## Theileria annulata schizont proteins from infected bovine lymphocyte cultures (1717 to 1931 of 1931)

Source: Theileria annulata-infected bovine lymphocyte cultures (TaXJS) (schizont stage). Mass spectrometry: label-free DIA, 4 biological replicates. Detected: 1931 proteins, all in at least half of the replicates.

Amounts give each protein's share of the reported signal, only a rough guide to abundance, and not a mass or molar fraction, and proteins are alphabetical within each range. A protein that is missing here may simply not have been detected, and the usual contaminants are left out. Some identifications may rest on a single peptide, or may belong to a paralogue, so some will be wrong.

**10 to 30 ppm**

| gene | name |
| --- | --- |
| TA02900 | GRAM domain containing protein |
| TA02925 | Short chain dehydrogenase, putative |
| TA03030 | Rab5 GTPase, putative |
| TA03255 | Uncharacterized protein |
| TA03410 | Peptidylprolyl isomerase (Cyclophilin), putative |
| TA03495 | FH2 domain-containing protein |
| TA03605 | Uncharacterized protein |
| TA05045 | Uncharacterized protein |
| TA05375 | SfiI-subtelomeric related protein family member |
| TA05585 | SfiI-subtelomeric related protein family member, putative |
| TA05665 | tRNA (adenine(58)-N(1))-methyltransferase non-catalytic subunit TRM6 |
| TA06295 | Noc2p family |
| TA06520 | Uncharacterized protein |
| TA06615 | Lysine-specific demethylase-like domain-containing protein |
| TA06750 | Protein kinase domain-containing protein |
| TA06760 | Mitochondrial inner membrane protein, putative |
| TA07040 | Thioredoxin domain-containing protein |
| TA07440 | Nucleolar protein 10 |
| TA07560 | KATNIP domain-containing protein |
| TA07995 | Uncharacterized protein |
| TA08550 | Adapter protein, putative |
| TA09065 | Hyaluronan/mRNA-binding protein domain-containing protein |
| TA09240 | Endosome sorting protein (SNF7 homologue), putative |
| TA09520 | Mitochondrial import receptor subunit TOM22 |
| TA09645 | lipoate--protein ligase |
| TA10585 | RRM domain-containing protein |
| TA10720 | Heat shock protein (HSP90 homologue), putative |
| TA10820 | Cleavage and polyadenylation specificity factor subunit 5 |
| TA11005 | Uncharacterized protein |
| TA11375 | RanBP2-type domain-containing protein |
| TA11590 | Telomere length regulation protein conserved domain-containing protein |
| TA12005 | Putative chloroquine resistance transporter |
| TA12020 | Uncharacterized protein |
| TA12235 | PUL domain-containing protein |
| TA12610 | Uncharacterized protein |
| TA12710 | Hydrolase, putative |
| TA13265 | GTP-binding protein, putative |
| TA13275 | Integral membrane protein |
| TA14145 | PIN domain-containing protein |
| TA14400 | RING-type domain-containing protein |
| TA14815 | Uncharacterized protein |
| TA15015 | Tpr-related protein family member, putative |
| TA15165 | Uncharacterized protein |
| TA15345 | Uncharacterized protein |
| TA15780 | Uncharacterized protein |
| TA15945 | EF-hand domain-containing protein |
| TA16325 | GPN-loop GTPase |
| TA16510 | orotidine-5-phosphate decarboxylase |
| TA16940 | WD domain, G-beta repeat |
| TA17465 | GPI anchor transamidase, putative |
| TA18690 | SOH1-like protein |
| TA19400 | WD40 repeat-containing protein SMU1 |
| TA19595 | DNA damage-binding protein 1 |
| TA19665 | SfiI-subtelomeric related protein family member, putative |
| TA19910 | Acyl-coa-binding protein, putative |
| TA19950 | Stripes inner membrane complex protein |
| TA19965 | HECT-type E3 ubiquitin transferase |
| TA20120 | Uncharacterized protein |
| TA20135 | Uncharacterized protein |
| TA20345 | Possible transcription initiation protein spt4-like, putatve |
| TA20475 | Endopeptidase, putative |
| TA20570 | Mediator of RNA polymerase II transcription subunit 11 |
| TAT_000005200 | Theileria-specific sub-telomeric protein, SVSP family, putative |
| TAT_000007100 | Conserved Theileria-specific sub-telomeric protein, SVSP family |
| TAT_000007400 | (Subtelomeric) ABC-transporter protein family member, putative |
| TAT_000008100 | PA14 domain/cwf18 pre-mRNA splicing factor, putative |
| TAT_000013700 | Methyl transferase, putative |
| TAT_000019600 | SfiI-subtelomeric related protein family member |
| TAT_000020500 | Uncharacterized protein |
| TAT_000026900 | Ahp/TSA family-related protein, putative |
| TAT_000029100 | O-acyltransferase |
| TAT_000032500 | Transport protein Avl9, putative |
| TAT_000038000 | Palmitoyltransferase |
| TAT_000047300 | Uncharacterized protein |
| TAT_000052900 | Long-chain-fatty-acid--coa ligase 5, putative |
| TAT_000053200 | Uncharacterized protein |
| TAT_000061900 | Cleavage and polyadenylation specificity factor subunit 2 |
| TAT_000062300 | diphthine methyl ester synthase |
| TAT_000063200 | Uncharacterized protein |
| TAT_000067300 | CPW-WPC domain-containing protein |
| TAT_000078900 | Uncharacterized protein |
| TAT_000085100 | DNA-directed RNA polymerase I subunit RPA12 |
| TAT_000087100 | Uncharacterized protein |
| TAT_000098700 | Phosphoribosyl pyrophosphate synthetase, putative |
| TAT_000101300 | DEAD-box family helicase, putative |
| TAT_000106500 | SNARE associated Golgi protein, putative |
| TAT_000106900 | Transcription factor TFIIE, putative |
| TAT_000111800 | Tubulin-specific chaperone A |
| TAT_000115300 | DDHD domain containing protein, putative |
| TAT_000116500 | SfiI-subtelomeric related protein family member, putative |
| TAT_000117100 | Uncharacterized protein |
| TAT_000119900 | Cell-cycle-control protein (Translation regulation), putative |
| TAT_000123900 | Cytoskeletal-regulatory complex EF hand/EF-hand domain pair, putative |
| TAT_000127000 | Phosphatidylinositol-glycan biosynthesis class S protein, putative |
| TAT_000134400 | RNA recognition motif. (A.k.a. RRM, RBD, or RNP domain), putative |
| TAT_000137800 | FUN14 family, putative |
| TAT_000138300 | Phosphatidylinositol 3- and 4-kinase, putative |
| TAT_000141400 | Uncharacterized protein |
| TAT_000149300 | Major Facilitator Superfamily |
| TAT_000149700 | Vacuolar-protein sorting-associated protein, putative |
| TAT_000150600 | Transducin-like G-protein beta, putative |
| TAT_000151800 | Ribosomal L27 protein, putative |
| TAT_000154200 | Uncharacterized protein |
| TAT_000162100 | Uncharacterized protein |
| TAT_000164000 | Calcium-transporting ATPase, putative |
| TAT_000165700 | Uncharacterized protein |
| TAT_000165800 | Cysteine protease |
| TAT_000178400 | Protein HIRA |
| TAT_000182000 | mRNA guanylyltransferase |
| TAT_000185300 | Cyclin-dependent protein kinase, PHO85 homologue, putative |
| TAT_000187000 | Uncharacterized protein |
| TAT_000188700 | Large ribosomal subunit protein mL43 |
| TAT_000214400 | Telomere length regulation protein conserved domain-containing protein |
| TAT_000220400 | Kinase phosphorylation protein, putative |
| TAT_000230800 | Nuclear-architecture-related protein (NARF) or Fe-hydrogenase, putative |
| TAT_000235100 | Uncharacterized protein |
| TAT_000245800 | Uncharacterized protein |
| TAT_000251400 | Exportin 1-like protein, putative |
| TAT_000252600 | Uncharacterized protein |
| TAT_000263100 | Nucleolar protein, putative |
| TAT_000264600 | (Zn) transporter protein, putative |
| TAT_000266700 | Bis(5-adenosyl)-triphosphatase |
| TAT_000268200 | Transcription elongation factor Elf1 like, putative |
| TAT_000273600 | BING4CT (NUC141) domain containing protein, putative |
| TAT_000274900 | Uncharacterized protein |
| TAT_000275900 | Unspecified product |
| TAT_000276800 | Uncharacterized protein |
| TAT_000278000 | Telomere stability and silencing/PRELI-like family, putative |
| TAT_000281400 | Vps52 / Sac2 family, putative |
| TAT_000288400 | Uncharacterized protein |
| TAT_000293300 | Uncharacterized protein |
| TAT_000302100 | CBF/Mak21 family, putative |
| TAT_000319500 | GTPase activator, putative |
| TAT_000320000 | SfiI-subtelomeric related protein family member, putative |
| TAT_000320600 | CAF1 family ribonuclease, putative |
| TAT_000330400 | WD domain, G-beta repeat, putative |
| TAT_000335500 | Uncharacterized protein |
| TAT_000342600 | WD domain, G-beta repeat/Dip2/Utp12 Family, putative |
| TAT_000345700 | Uncharacterized protein |
| TAT_000353600 | NifU-like domain containing protein, putative |
| TAT_000355600 | Replication factor C, putative |
| TAT_000359100 | FAT domain containing protein, putative |
| TAT_000365300 | Nucleoporin, putative |
| TAT_000370900 | Ubiquinol-cytochrome C chaperone |
| TAT_000373300 | DNA polymerase epsilon catalytic subunit |
| TAT_000378400 | Beta-tubulin cofactor D, putative |
| TAV_000055500 | Uncharacterized protein |
| TAV_000059400 | Conserved oligomeric Golgi complex subunit 4 |
| TAV_000217000 | Theileria-specific sub-telomeric protein, SVSP family, putative |
| TAV_000324800 | U6 snRNP protein Lsm2, putative |

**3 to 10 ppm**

| gene name | protein |
| --- | --- |
| TA02635 | DNA-directed RNA polymerase II, putative |
| TA02935 | RING-type domain-containing protein |
| TA03980 | Ubiquitin-conjugating enzyme E2, putative |
| TA04830 | Tpr-related protein family member |
| TA05355 | Uncharacterized protein |
| TA05655 | Uncharacterized protein |
| TA06790 | Disrupter of silencing (SAS10 homologue), putative |
| TA06835 | Histone acetyltransferase |
| TA08990 | Memo-like protein |
| TA09890 | [histone H3]-lysine(4) N-trimethyltransferase |
| TA10045 | Uncharacterized protein |
| TA10170 | RNA binding protein |
| TA12080 | Uncharacterized protein |
| TA13080 | Uncharacterized protein |
| TA15225 | GINS subunit domain-containing protein |
| TA15390 | tRNA (adenine(58)-N(1))-methyltransferase |
| TA16050 | SfiI-subtelomeric related protein family member, putative |
| TA16135 | Uncharacterized protein |
| TA16310 | Kinesin, putative |
| TA17855 | tRNA (guanine(37)-N(1))-methyltransferase |
| TA18060 | Integral membrane protein |
| TA20770 | U3 small nucleolar RNA-associated protein 20 C-terminal domain-containing protein |
| TA21505 | Uncharacterized protein |
| TAT_000013400 | orotate phosphoribosyltransferase |
| TAT_000044800 | Serine-threonine protein kinase, putative |
| TAT_000056000 | Uncharacterized protein |
| TAT_000060500 | Tash1-or TashAT-like protein, putative |
| TAT_000082500 | RING-type domain-containing protein |
| TAT_000085400 | Haloacid dehalogenase-like hydrolase, putative |
| TAT_000087500 | non-specific serine/threonine protein kinase |
| TAT_000093300 | Uncharacterized protein |
| TAT_000106100 | CHY zinc finger containing protein, putative |
| TAT_000138900 | Phosphatidylinositol/phosphatidylcholine transfer protein, putative |
| TAT_000140800 | WD domain, G-beta repeat |
| TAT_000152000 | J domain-containing protein |
| TAT_000160200 | GTP-binding protein, Rab-family, putative |
| TAT_000162300 | Isoleucyl-trna synthetase, putative |
| TAT_000170600 | Uncharacterized protein |
| TAT_000179700 | C3H1-type domain-containing protein |
| TAT_000193400 | 6-Cys domain-containing protein |
| TAT_000198900 | Large ribosomal subunit protein uL24c |
| TAT_000205100 | Uncharacterized protein |
| TAT_000207300 | WW domain containing protein, putative |
| TAT_000207900 | Integral membrane protein |
| TAT_000209200 | Uncharacterized protein |
| TAT_000224900 | RhoGAP protein, putative |
| TAT_000230400 | Adenosylhomocysteinase, putative |
| TAT_000231900 | SAP domain containing protein, putative |
| TAT_000238300 | Uncharacterized protein |
| TAT_000262000 | Uncharacterized protein |
| TAT_000279100 | Uncharacterized protein |
| TAT_000303200 | Nucleotidyltransferase domain containing protein, putative |
| TAT_000307300 | WD domain, G-beta repeat, putative |
| TAT_000338000 | Uncharacterized protein |
| TAT_000345500 | E3 ubiquitin-protein ligase |
| TAT_000350200 | Phosphatidylinositol 3- and 4-kinase, putative |
| TAT_000356200 | Vacuolar protein sorting/secretion protein, putative |
| TAT_000361400 | Molecular chaperone (DnaJ family), putative |
| TAT_000365200 | RRM domain-containing protein |
| TAT_000366500 | Cyclin N-terminal domain-containing protein |
| TAV_000312400 | Uncharacterized protein |
| TAV_000352300 | HesB-family member protein, putative |

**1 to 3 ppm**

| gene | protein name |
| --- | --- |
| TA04025 | Macrophage erythroblast attacher |
| TA08415 | Uncharacterized protein |
| TA18550 | Cytochrome c oxidase biogenesis protein Cmc1 like, putative |